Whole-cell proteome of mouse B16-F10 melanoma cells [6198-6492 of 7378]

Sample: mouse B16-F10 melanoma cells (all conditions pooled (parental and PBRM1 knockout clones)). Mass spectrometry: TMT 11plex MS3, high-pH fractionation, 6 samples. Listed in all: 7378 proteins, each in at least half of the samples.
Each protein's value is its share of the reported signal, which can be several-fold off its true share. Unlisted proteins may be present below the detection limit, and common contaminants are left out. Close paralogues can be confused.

symbol	abundance (ppm)
Efnb1	12
Pianp	12
Taf3	12
Znrf2	12
Trabd	12
Svbp	12
Mettl18	12
Mzt1	12
Stard3	12
Proser1	12
Tmem115	12
Fkbp14	12
Trim44	12
Lrp6	12
Vti1a	12
Mark4	12
Cemip2	12
Rogdi	12
Top3a	12
Fabp3	11
Sh3tc2	11
Pex13	11
Jup	11
Nacc2	11
Flywch1	11
Nme6	11
Rps27l	11
Cmtm6	11
Gorasp1	11
Aldh3b1	11
Slc39a10	11
Gemin8	11
Iqgap2	11
Mxra8	11
Clcn3	11
Zcchc7	11
Timm10b	11
Neu1	11
Ttc14	11
Aamdc	11
Kbtbd4	11
Cstpp1	11
Fam89a	11
Mfsd6	11
Rasgrp2	11
Itgb1bp1	11
Natd1	11
Gng2	11
Atn1	11
Emilin1	11
Stat5b	11
Stk17b	11
Scd1	11
Txndc11	11
Dock9	11
Q3UE31	11
Poglut3	11
FRRS1	11
Rabgap1l	11
Rab11fip2	11
Dtwd1	11
Manea	11
Dcp1b	11
Rc3h1	11
Znf48	11
Poll	11
Faap100	11
Abcb11	11
Calhm5	11
Plpp3	11
Echdc2	11
Mbtps1	11
Herpud1	11
Abca2	11
Pik3r2	11
Gas2l1	11
Ano8	11
Mpc1	11
Ndor1	11
Plekhg5	11
Tsr3	11
Sh3bgrl2	11
Scamp4	11
Rnf10	11
Get1	11
Apc	11
Q9D7E4	11
Znf687	11
Dxo	11
Dtx3l	11
Atg4a	11
Zfat	11
Cav1	11
Selenof	11
Gas8	11
Slc17a5	11
Eya3	11
Itpk1	11
Rxrb	11
Clcn7	11
Ei24	10
Tsku	10
Ankrd44	10
Ube2a	10
Tmem19	10
Rin1	10
Tet3	10
Map7	10
Znf24	10
Dennd2b	10
Supt20h	10
Cinp	10
Rnpc3	10
Ttc7b	10
Pip5k1c	10
Cldnd1	10
Slc25a31	10
Ufsp1	10
Peds1	10
Poc1a	10
Wdr59	10
Rarg	10
Csnk1e	10
Atrip	10
Msl1	10
Znf787	10
Itga1	10
Tvp23b	10
Tep1	10
Kmt5a	10
Krt18	10
Vezt	10
Tbc1d31	10
Haspin	10
Trdmt1	10
Btbd9	10
Tmem185b	10
Epc2	10
Fnip1	10
Mrps14	10
Gxylt1	10
Dennd3	10
Cluap1	10
Tnrc18	10
Meak7	10
Slc20a2	10
Ankrd26	10
Slc25a29	10
Grik2	10
Dusp6	10
C2cd3	10
Bacc1	10
Fxyd5	10
Foxm1	10
Acd	10
Marveld1	9.9
Slc25a14	9.9
Cln8	9.9
Entpd7	9.9
Tmem87b	9.9
Spindoc	9.9
Rubcn	9.9
Ajuba	9.9
Pnkd	9.9
Lmf1	9.9
Fbxl6	9.9
Cntrob	9.9
Ube2j2	9.9
Hspb7	9.9
Hdac10	9.8
Nptn	9.8
Rbm4	9.8
Atf2	9.8
Vamp3	9.8
Tfeb	9.8
Mrpl35	9.8
Pigw	9.8
Lin9	9.8
Mks1	9.7
Rap2b	9.7
Btrc	9.7
Taf5l	9.7
Slc6a15	9.7
Casp12	9.7
Cab39l	9.7
Mtif3	9.7
Ankrd10	9.7
Pik3cd	9.6
Ulk1	9.6
Man2a2	9.6
Msrb3	9.6
Inpp4b	9.6
Ptp4a1	9.5
Pbx3	9.5
Xrcc3	9.5
Gprasp3	9.5
Limk2	9.5
Tead1	9.5
Plxna4	9.5
Cspp1	9.5
Ddt	9.5
H2-L	9.5
Itpr2	9.5
Inka1	9.4
Tmem223	9.4
Ppp2r2d	9.4
Btk	9.4
Bloc1s4	9.4
Adcy7	9.4
Rbpms	9.4
Bltp1	9.3
Nfib	9.3
Neil3	9.3
Cibar1	9.3
Slf1	9.3
Ccndbp1	9.3
Desi2	9.3
Ralgapa2	9.3
Tle5	9.2
Sinhcaf	9.2
Fcgrt	9.2
Pcnx3	9.2
Ppp1r11	9.2
Alg8	9.2
Slc67a1	9.2
Tbp	9.2
Kiaa1549	9.2
Slc2a6	9.2
Sh3bp5l	9.2
Nsmce1	9.2
Miga1	9.2
Tbc1d7	9.1
Klhl13	9.1
Kif27	9.1
Hebp1	9.1
Slc44a2	9.1
Znf428	9.1
Rpp14	9
Nxt2	9
Zfp292	9
Prag1	9
Gskip	9
Prkag2	9
Minpp1	9
Rest	9
Amotl2	9
Plcd3	8.9
Hscb	8.9
Sirt6	8.9
Trim21	8.9
Nphp1	8.9
Pigh	8.9
Dnajc25	8.9
Chpt1	8.9
Ramac	8.9
Ulk3	8.8
Ccdc88c	8.8
Mapk8	8.8
Hfe	8.8
Epg5	8.8
Gramd1a	8.8
Tspan31	8.8
Hmg20b	8.8
Prex2	8.8
Fam120b	8.8
Tmem41a	8.8
Gstt3	8.8
Zscan26	8.8
Fastkd1	8.8
Bfar	8.8
Bltp2	8.8
Fzr1	8.7
Fosl2	8.7
Golph3l	8.7
Gng7	8.7
Ubiad1	8.7
Smad3	8.7
Adhfe1	8.6
Ttc19	8.6
Fam221a	8.6
Pax7	8.6
Dync2i2	8.6
Cir1	8.6
Nphp3	8.6
Capn6	8.5
Rnf126	8.5
Rpp25l	8.5
Ero1b	8.5
Ugt8	8.5
Mrm2	8.5
B2m	8.5
Mterf4	8.5
Tmem120b	8.4
Kat14	8.4
Clk2	8.4